Protein content of untreated human lung microvascular endothelial cells (4 h control) (rows 1–269 of 4585)

Primary human lung microvascular endothelial cells were grown in culture and left untreated for 4 hours as the control arm of a study of catecholamine stress. Whole-cell lysates were digested with trypsin and measured by label-free mass spectrometry. These cells line the capillaries of the lung and regulate barrier function, coagulation and leukocyte traffic.

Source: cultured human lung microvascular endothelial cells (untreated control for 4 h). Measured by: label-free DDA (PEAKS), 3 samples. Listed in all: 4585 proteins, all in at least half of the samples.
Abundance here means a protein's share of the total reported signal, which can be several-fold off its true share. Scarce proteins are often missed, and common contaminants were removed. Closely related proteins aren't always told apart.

GAPDH (Glyceraldehyde-3-phosphate dehydrogenase): 0.83%; VIM (Vimentin): 0.77%; H4C1 (Histone H4): 0.73%; TMSB4X (Thymosin beta-4): 0.6%; MYH9 (Myosin-9): 0.56%; TUBB (Tubulin beta chain): 0.52%; LGALS1 (Galectin-1): 0.51%; ENO1 (Alpha-enolase): 0.49%; PGK1 (Phosphoglycerate kinase 1): 0.46%; CFL1 (Cofilin-1): 0.45%; EEF2 (Elongation factor 2): 0.37%; CLIC1 (Chloride intracellular channel protein 1): 0.36%; PPIA (Peptidyl-prolyl cis-trans isomerase A): 0.35%; HSPA5 (Endoplasmic reticulum chaperone BiP): 0.35%.
MARCKS (Myristoylated alanine-rich C-kinase substrate): 0.34%; ALDOA (Fructose-bisphosphate aldolase A): 0.34%; ANXA1 (Annexin A1): 0.34%; TGM2 (Protein-glutamine gamma-glutamyltransferase 2): 0.33%; E9PNW4 (CD59 glycoprotein): 0.33%; MSN (Moesin): 0.33%; HSP90AB1 (Heat shock protein HSP 90-beta): 0.33%; PFN1 (Profilin-1): 0.33%; TPI1 (Triosephosphate isomerase): 0.33%; HSPB1 (Heat shock protein beta-1): 0.32%; PARVA (Alpha-parvin): 0.31%; S100A10 (Protein S100-A10): 0.3%; LDHA (L-lactate dehydrogenase A chain): 0.3%; PKM (Pyruvate kinase PKM): 0.29%.
TAGLN2 (Transgelin-2): 0.29%; YWHAE (14-3-3 protein epsilon): 0.29%; HSP90AA1 (Heat shock protein HSP 90-alpha): 0.28%; PRDX1 (Peroxiredoxin-1): 0.28%; MDH2 (Malate dehydrogenase, mitochondrial): 0.27%; ANPEP (Aminopeptidase N): 0.27%; RBBP4 (Histone-binding protein RBBP4): 0.26%; FLNA (Filamin-A): 0.26%; RPLP2 (Large ribosomal subunit protein P2): 0.25%; CLIC4 (Chloride intracellular channel protein 4): 0.24%; MVP (Major vault protein): 0.24%; YWHAZ (14-3-3 protein zeta/delta): 0.23%; CCN2 (CCN family member 2): 0.23%; RPL7A (Large ribosomal subunit protein eL8): 0.23%.
TXNDC5 (Thioredoxin domain-containing protein 5): 0.23%; HSPD1 (60 kDa heat shock protein, mitochondrial): 0.22%; RPLP0 (Large ribosomal subunit protein uL10): 0.22%; CANX (Calnexin): 0.22%; CAPZA1 (F-actin-capping protein subunit alpha-1): 0.21%; AHNAK (Neuroblast differentiation-associated protein AHNAK): 0.21%; TPM3 (Tropomyosin alpha-3 chain): 0.2%; CDC42 (Cell division control protein 42 homolog): 0.2%; S100A6 (Protein S100-A6): 0.2%; ACTR3 (Actin-related protein 3): 0.2%; HSP90B1 (Endoplasmin): 0.2%; TMSB10 (Thymosin beta-10): 0.19%; VAC14 (Protein VAC14 homolog): 0.19%; CLTC (Clathrin heavy chain 1): 0.19%.
PDIA3 (Protein disulfide-isomerase A3): 0.19%; LRRC59 (Leucine-rich repeat-containing protein 59): 0.19%; ATP5F1B (ATP synthase F(1) complex subunit beta, mitochondrial): 0.19%; RPS16 (Small ribosomal subunit protein uS9): 0.19%; CDH5 (Cadherin-5): 0.19%; THBS1 (Thrombospondin-1): 0.19%; CALR (Calreticulin): 0.18%; CALM1 (Calmodulin-1): 0.18%; VAT1 (Synaptic vesicle membrane protein VAT-1 homolog): 0.18%; WDR1 (WD repeat-containing protein 1): 0.18%; PLS3 (Plastin-3): 0.18%; GDI2 (Rab GDP dissociation inhibitor beta): 0.18%; HNRNPA2B1 (Heterogeneous nuclear ribonucleoproteins A2/B1): 0.17%; RPSA (40S ribosomal protein SA): 0.17%.
ARHGDIA (Rho GDP-dissociation inhibitor 1): 0.17%; PECAM1 (Platelet endothelial cell adhesion molecule): 0.17%; VDAC1 (Non-selective voltage-gated ion channel VDAC1): 0.17%; RPL5 (Large ribosomal subunit protein uL18): 0.16%; RPL18 (60S ribosomal protein L18): 0.16%; PTTG1IP (Pituitary tumor-transforming gene 1 protein-interacting protein): 0.16%; RAN (GTP-binding nuclear protein Ran): 0.16%; TUBB6 (Tubulin beta-6 chain): 0.16%; CSTB (Cystatin-B): 0.16%; GPI (Glucose-6-phosphate isomerase): 0.15%; GSTO1 (Glutathione S-transferase omega-1): 0.15%; C1QBP (Complement component 1 Q subcomponent-binding protein, mitochondrial): 0.15%; RRAS (Ras-related protein R-Ras): 0.15%; CAVIN1 (Caveolae-associated protein 1): 0.15%.
CCT2 (T-complex protein 1 subunit beta): 0.15%; YWHAB (14-3-3 protein beta/alpha): 0.15%; IQGAP1 (Ras GTPase-activating-like protein IQGAP1): 0.15%; RPL12 (Large ribosomal subunit protein uL11): 0.15%; UBA1 (Ubiquitin-like modifier-activating enzyme 1): 0.15%; RPL10A (Large ribosomal subunit protein uL1): 0.15%; RPL17 (60S ribosomal protein L17): 0.14%; RPS13 (Small ribosomal subunit protein uS15): 0.14%; PGAM1 (Phosphoglycerate mutase 1): 0.14%; SERPINH1 (Serpin H1): 0.14%; ACTBL2 (Beta-actin-like protein 2): 0.14%; CD9 (Tetraspanin): 0.14%; CSRP1 (Cysteine and glycine-rich protein 1): 0.14%; KCTD12 (BTB/POZ domain-containing protein KCTD12): 0.14%.
RRP12 (RRP12-like protein): 0.14%; GSTP1 (Glutathione S-transferase P): 0.14%; CAP1 (Adenylyl cyclase-associated protein 1): 0.14%; PPIB (Peptidyl-prolyl cis-trans isomerase B): 0.14%; RPL6 (Large ribosomal subunit protein eL6): 0.13%; CALU (Calumenin): 0.13%; TLN1 (Talin-1): 0.13%; MYL12B (Myosin regulatory light chain 12B): 0.13%; PFKP (ATP-dependent 6-phosphofructokinase, platelet type): 0.13%; ZYX (Zyxin): 0.13%; CAV1 (Caveolin-1): 0.13%; RPL4 (Large ribosomal subunit protein uL4): 0.13%; DHX36 (ATP-dependent DNA/RNA helicase DHX36): 0.13%; MRPL16 (Large ribosomal subunit protein uL16m): 0.13%.
CD44 (CD44 antigen): 0.13%; PRDX6 (Peroxiredoxin-6): 0.13%; RNASEH2C (Ribonuclease H2 subunit C): 0.13%; DPYSL2 (Dihydropyrimidinase-related protein 2): 0.13%; SH3BGRL3 (SH3 domain-binding glutamic acid-rich-like protein 3): 0.13%; RPLP1 (Large ribosomal subunit protein P1): 0.13%; ANXA6 (Annexin A6): 0.13%; RPS12 (Small ribosomal subunit protein eS12): 0.13%; MYOF (Myoferlin): 0.13%; RPS9 (Small ribosomal subunit protein uS4): 0.13%; SARS1 (Serine--tRNA ligase, cytoplasmic): 0.13%; RPL7 (Large ribosomal subunit protein uL30): 0.13%; SDHA (Succinate dehydrogenase [ubiquinone] flavoprotein subunit, mitochondrial): 0.12%; PDIA6 (Protein disulfide-isomerase A6): 0.12%.
RPL30 (Large ribosomal subunit protein eL30): 0.12%; MIF (Macrophage migration inhibitory factor): 0.12%; SPTBN1 (Spectrin beta chain, non-erythrocytic 1): 0.12%; RPL8 (Large ribosomal subunit protein uL2): 0.12%; FLNC (Filamin-C): 0.12%; EXOC5 (Exocyst complex component 5): 0.12%; CTSD (Cathepsin D): 0.12%; GNAI2 (Guanine nucleotide-binding protein G(i) subunit alpha-2): 0.12%; RPL3 (Large ribosomal subunit protein uL3): 0.12%; RPS3 (Small ribosomal subunit protein uS3): 0.12%; HSPA9 (Stress-70 protein, mitochondrial): 0.12%; SERPINE1 (Plasminogen activator inhibitor 1): 0.12%; SEC23B (Protein transport protein SEC23): 0.12%; ITGA5 (Integrin alpha-5): 0.12%.
S100A11 (Protein S100-A11): 0.12%; ATP5F1A (ATP synthase F(1) complex subunit alpha, mitochondrial): 0.12%; EHD2 (EH domain-containing protein 2): 0.12%; CCT4 (T-complex protein 1 subunit delta): 0.11%; LMNA (Prelamin-A/C): 0.11%; CAVIN2 (Caveolae-associated protein 2): 0.11%; VCL (Vinculin): 0.11%; SLC25A3 (Phosphate carrier protein, mitochondrial): 0.11%; TPM4 (Tropomyosin alpha-4 chain): 0.11%; CAPN2 (Calpain-2 catalytic subunit): 0.11%; PRDX2 (Peroxiredoxin-2): 0.11%; HNRNPM (Heterogeneous nuclear ribonucleoprotein M): 0.11%; ZC3H4 (Zinc finger CCCH domain-containing protein 4): 0.11%; LDHB (L-lactate dehydrogenase B chain): 0.11%.
RAB7A (Ras-related protein Rab-7a): 0.11%; VDAC3 (Non-selective voltage-gated ion channel VDAC3): 0.11%; RAP1GDS1 (Rap1 GTPase-GDP dissociation stimulator 1): 0.11%; DHX9 (ATP-dependent RNA helicase A): 0.11%; YWHAG (14-3-3 protein gamma): 0.11%; EEF1G (Elongation factor 1-gamma): 0.1%; ILF2 (Interleukin enhancer-binding factor 2): 0.1%; SEC31A (Protein transport protein Sec31A): 0.1%; PPP2R1A (Serine/threonine-protein phosphatase 2A 65 kDa regulatory subunit A alpha isoform): 0.1%; PNP (Purine nucleoside phosphorylase): 0.1%; FSCN1 (Fascin): 0.1%; HSPG2 (Basement membrane-specific heparan sulfate proteoglycan core protein): 0.1%; PSMA5 (Proteasome subunit alpha type-5): 0.1%; RPS11 (Small ribosomal subunit protein uS17): 0.1%.
PGD (6-phosphogluconate dehydrogenase, decarboxylating): 0.1%; DCTN2 (Dynactin subunit 2): 0.1%; HMGA1 (High mobility group protein HMG-I/HMG-Y): 0.1%; RNH1 (Ribonuclease inhibitor): 0.099%; UBE2N (Ubiquitin-conjugating enzyme E2 N): 0.098%; SOD1 (Superoxide dismutase [Cu-Zn]): 0.098%; KPNB1 (Importin subunit beta-1): 0.098%; ANXA5 (Annexin A5): 0.098%; PCBP1 (Poly(rC)-binding protein 1): 0.098%; PYGB (Glycogen phosphorylase, brain form): 0.098%; BASP1 (Brain acid soluble protein 1): 0.098%; S100A16 (Protein S100-A16): 0.097%; ACLY (ATP-citrate synthase): 0.097%; RPL9 (Large ribosomal subunit protein uL6): 0.097%.
PTGES3 (Prostaglandin E synthase 3): 0.097%; HADHA (Enoyl-CoA hydratase): 0.097%; UBE2L3 (Ubiquitin-conjugating enzyme E2 L3): 0.097%; PSMC3 (26S proteasome regulatory subunit 6A): 0.096%; HNRNPK (Heterogeneous nuclear ribonucleoprotein K): 0.096%; CTSB (Cathepsin B): 0.095%; YWHAQ (14-3-3 protein theta): 0.095%; STMN1 (Stathmin): 0.094%; TALDO1 (Transaldolase): 0.093%; USP15 (Ubiquitin carboxyl-terminal hydrolase 15): 0.092%; MCAM (Cell surface glycoprotein MUC18): 0.092%; EEF1A1 (Elongation factor 1-alpha 1): 0.092%; LSS (Lanosterol synthase): 0.092%; RPL23 (Large ribosomal subunit protein uL14): 0.091%.
PHB2 (Prohibitin-2): 0.091%; CCAR1 (Cell division cycle and apoptosis regulator protein 1): 0.091%; RPN1 (Dolichyl-diphosphooligosaccharide--protein glycosyltransferase subunit 1): 0.091%; WARS1 (Tryptophan--tRNA ligase, cytoplasmic): 0.09%; CKAP4 (Cytoskeleton-associated protein 4): 0.09%; NAMPT (Nicotinamide phosphoribosyltransferase): 0.09%; CYB5R3 (NADH-cytochrome b5 reductase 3): 0.09%; RPS26 (Small ribosomal subunit protein eS26): 0.089%; RPL31 (Large ribosomal subunit protein eL31): 0.089%; FABP5 (Fatty acid-binding protein 5): 0.089%; NCL (Nucleolin): 0.089%; RPN2 (Dolichyl-diphosphooligosaccharide--protein glycosyltransferase subunit 2): 0.089%; GSN (Gelsolin): 0.088%; FH (Fumarate hydratase, mitochondrial): 0.087%.
FKBP1A (Peptidyl-prolyl cis-trans isomerase FKBP1A): 0.087%; MBOAT7 (Membrane-bound acylglycerophosphatidylinositol O-acyltransferase MBOAT7): 0.087%; RPS20 (Small ribosomal subunit protein uS10): 0.087%; SND1 (Staphylococcal nuclease domain-containing protein 1): 0.087%; COPS3 (COP9 signalosome complex subunit 3): 0.086%; VDAC2 (Non-selective voltage-gated ion channel VDAC2): 0.086%; CCDC47 (PAT complex subunit CCDC47): 0.086%; PDCD6IP (Programmed cell death 6-interacting protein): 0.086%; RPS5 (Small ribosomal subunit protein uS7): 0.086%; GOLGA3 (Golgin subfamily A member 3): 0.085%; GLUD1 (Glutamate dehydrogenase 1, mitochondrial): 0.085%; UQCRC1 (Cytochrome b-c1 complex subunit 1, mitochondrial): 0.085%; CCT6A (T-complex protein 1 subunit zeta): 0.084%; G6PD (Glucose-6-phosphate 1-dehydrogenase): 0.083%.
TUFM (Elongation factor Tu, mitochondrial): 0.083%; CRIP2 (Cysteine-rich protein 2): 0.083%; H2BC12 (Histone H2B type 1-K): 0.083%; PREP (Prolyl endopeptidase): 0.083%; DARS1 (Aspartate--tRNA ligase, cytoplasmic): 0.082%; CCT5 (T-complex protein 1 subunit epsilon): 0.082%; XRCC6 (X-ray repair cross-complementing protein 6): 0.082%; RPS3A (Small ribosomal subunit protein eS1): 0.082%; XRCC5 (X-ray repair cross-complementing protein 5): 0.082%; RPS2 (Small ribosomal subunit protein uS5): 0.081%; RPL27 (Large ribosomal subunit protein eL27): 0.081%; SNRPD2 (Small nuclear ribonucleoprotein Sm D2): 0.08%; FN1 (Fibronectin): 0.08%; CFL2 (Cofilin-2): 0.08%.
MYO1C (Unconventional myosin-Ic): 0.08%; S100A13 (Protein S100-A13): 0.08%; TCP1 (T-complex protein 1 subunit alpha): 0.079%; GBE1 (1,4-alpha-glucan-branching enzyme): 0.079%; HMGB1 (High mobility group protein B1): 0.079%; CAPZB (F-actin-capping protein subunit beta): 0.079%; SSB (Lupus La protein): 0.078%; SYTL4 (Synaptotagmin-like protein 4): 0.078%; PEA15 (Astrocytic phosphoprotein PEA-15): 0.078%; PSMB3 (Proteasome subunit beta type-3): 0.078%; STIP1 (Stress-induced-phosphoprotein 1): 0.078%; SRP68 (Signal recognition particle subunit SRP68): 0.078%; COMMD3 (COMM domain-containing protein 3): 0.078%; HNRNPA1 (Heterogeneous nuclear ribonucleoprotein A1): 0.077%.
RPS28 (Small ribosomal subunit protein eS28): 0.077%; FDPS (Farnesyl pyrophosphate synthase): 0.077%; CAPZA2 (F-actin-capping protein subunit alpha-2): 0.077%; PSMA6 (Proteasome subunit alpha type-6): 0.077%; ESD (S-formylglutathione hydrolase): 0.077%; NPEPPS (Aminopeptidase): 0.076%; AKAP12 (A-kinase anchor protein 12): 0.076%; ACOT7 (Cytosolic acyl coenzyme A thioester hydrolase): 0.076%; ACTR1A (Alpha-centractin): 0.075%; PRKCSH (Glucosidase 2 subunit beta): 0.075%; CAD (Multifunctional protein CAD): 0.075%; PEBP1 (Phosphatidylethanolamine-binding protein 1): 0.075%; CCT8 (T-complex protein 1 subunit theta): 0.075%; ARPC2 (Actin-related protein 2/3 complex subunit 2): 0.075%.
UGP2 (UTP--glucose-1-phosphate uridylyltransferase): 0.075%; CTTN (Src substrate cortactin): 0.075%; ESYT1 (Extended synaptotagmin-1): 0.074%.

Glycolytic enzymes (GAPDH, ENO1, PGK1, ALDOA, TPI1, LDHA, PKM) and cytoskeletal proteins (vimentin, non-muscle myosin-9, tubulin, cofilin, filamin-A, moesin) lead the list, as expected for cultured endothelium. Proteins typical of endothelial and mesenchymal cells, such as galectin-1, annexin A1, transglutaminase 2, CD59, aminopeptidase N and CCN2, also rank near the top.